# Gm29609 General transcription factor 3C polypeptide 2, Mus musculus

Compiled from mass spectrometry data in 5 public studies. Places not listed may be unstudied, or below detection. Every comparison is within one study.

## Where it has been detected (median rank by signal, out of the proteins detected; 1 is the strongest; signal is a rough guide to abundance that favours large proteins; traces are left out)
* blood myeloid cells [no. 2200 of 6000 (1 study)]
* bone marrow inflammatory monocytes [no. 3200 of 6700 (1 study)]
* primary myoblasts [no. 3700 of 6000 (1 study)]
* NIH-3T3 cells [no. 4400 of 6800 (1 study)]

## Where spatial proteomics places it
* nucleus, including nuclear pore complex [cortical neurons]
* nuclear pore complex/nuclear [primary neurons]